Equus caballus RNA transcription, translation and transport factor protein (RTRAF)

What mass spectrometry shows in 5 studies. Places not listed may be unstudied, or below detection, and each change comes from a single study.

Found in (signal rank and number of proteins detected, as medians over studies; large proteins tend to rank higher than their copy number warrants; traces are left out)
endometrium | #640 of 2000 (1 study)
myofibroblasts | #900 of 3200 (1 study)
left atrium | #1400 of 3100 (1 study)
right atrium | #1400 of 3000 (1 study)
left ventricle | #1300 of 2700 (1 study)
superficial digital flexor tendon | #1800 of 4600 (1 study)
deep digital flexor tendon | #2000 of 3900 (1 study)
articular cartilage | #1800 of 3000 (1 study)
common digital extensor tendon | #2200 of 3800 (1 study)